Map2k4 (Dual specificity mitogen-activated protein kinase kinase 4) in Rattus norvegicus [F1LP57]

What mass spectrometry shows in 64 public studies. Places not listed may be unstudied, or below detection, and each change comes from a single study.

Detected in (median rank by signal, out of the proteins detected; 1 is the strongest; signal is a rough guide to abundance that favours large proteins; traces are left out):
- nucleus accumbens — rank 610 of 5900 (2 studies, 460 to 750)
- cerebellar white matter — rank 580 of 4900 (1 study)
- frontal cortex — rank 670 of 5800 (2 studies, 540 to 810)
- cerebellum molecular layer — rank 800 of 5100 (1 study)
- spinal dorsal horn — rank 470 of 1700 (1 study)
- trigeminal ganglion — rank 920 of 4800 (1 study)
- brain — rank 760 of 3000 (4 studies, 580 to 950)
- hippocampus — rank 990 of 4200 (10 studies, middle half 870 to 1200)
- INS-1E cells — rank 1600 of 10000 (1 study)
- medial prefrontal cortex — rank 1100 of 4500 (1 study)
- neocortex — rank 930 of 3300 (1 study)
- cultured neuronal cells — rank 1300 of 6300 (1 study)
- cerebral cortex — rank 1100 of 3900 (1 study)
- medial amygdala — rank 1300 of 4500 (1 study)
- primitive heart tube — rank 1700 of 7100 (1 study)
- spinal cord — rank 1800 of 6700 (2 studies, 1300 to 2200)
- Sertoli cells — rank 1500 of 4400 (1 study)
- right ventricle — rank 1600 of 5300 (1 study)
- heart primordium — rank 2000 of 7200 (1 study)
- INS-1 cells — rank 1700 of 5000 (1 study)
- ovary — rank 1200 of 2400 (1 study)
- neurointermediate lobe of pituitary — rank 2200 of 7400 (2 studies, 2000 to 2300)
- cortical neurons — rank 1700 of 4700 (1 study)
- left atrium — rank 1900 of 5600 (1 study)
- right atrium — rank 1900 of 5700 (1 study)
- left ventricle — rank 1900 of 5400 (1 study)
- heart left ventricle — rank 1600 of 3400 (3 studies, 750 to 1700)
- cardiac fibroblasts — rank 1500 of 2800 (1 study)
- astrocytes — rank 1700 of 3700 (1 study)
- RCS cells — rank 1700 of 3400 (1 study)
- cardiomyocytes — rank 2000 of 4200 (2 studies, 1500 to 2400)
- R28 cells — rank 2000 of 4200 (1 study)
- PC12 cells — rank 1900 of 3700 (2 studies, 1600 to 2200)
- NR8383 cells — rank 2400 of 6000 (1 study)
- prostate — rank 2000 of 3900 (1 study)
- liver — rank 1900 of 3700 (7 studies, 1000 to 2900)
- heart — rank 2300 of 4600 (5 studies, 1300 to 2800)
- spermatocytes — rank 2300 of 4300 (1 study)
- kidney tubules — rank 3000 of 5900 (1 study)
- testis — rank 2600 of 4400 (2 studies, 1500 to 3700)
- spermatids — rank 2600 of 4200 (1 study)
- glomerulus — rank 3200 of 6200 (1 study)
- skeletal muscle — rank 2400 of 3400 (1 study)
- submandibular gland — rank 3200 of 4700 (1 study)
- bone marrow mesenchymal stromal cells — rank 4200 of 7300 (1 study)

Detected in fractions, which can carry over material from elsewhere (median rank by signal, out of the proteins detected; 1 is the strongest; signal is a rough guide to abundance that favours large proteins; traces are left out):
- INS-1E cells, cytoplasm — rank 720 of 6800 (1 study)
- frontal cortex, synaptosomes — rank 1100 of 6700 (1 study)
- hippocampus, synaptoneurosomes — rank 1100 of 3800 (1 study)
- liver, microsomes — rank 1500 of 5400 (1 study)

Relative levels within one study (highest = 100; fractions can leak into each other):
- fractions of INS-1E cells: cytoplasm 100, whole 30, nucleus 2, membranes 2

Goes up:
- 7-day myotubes vs undifferentiated myoblasts [membrane-enriched fraction of rat L6 myoblast cell line differentiated into myotubes]: 1.5x (n=3)

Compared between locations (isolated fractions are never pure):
- brain vs liver [Rattus norvegicus]: 1.8x higher (n=3)
- cytoplasm vs total lysate [Rattus norvegicus INS-1E cells]: 2.6x higher (n=3)
- membrane fraction vs total lysate [Rattus norvegicus INS-1E cells]: 16x lower (n=3)
- nucleus vs total lysate [Rattus norvegicus INS-1E cells]: 13x lower (n=3)

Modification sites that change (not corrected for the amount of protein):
- S53 phosphorylation (F1LP57): thapsigargin vs untreated [differentiated rat L6 myotubes]: quantified only in thapsigargin (n=4)
- T51 phosphorylation (F1LP57): thapsigargin vs untreated [differentiated rat L6 myotubes]: quantified only in thapsigargin (n=4)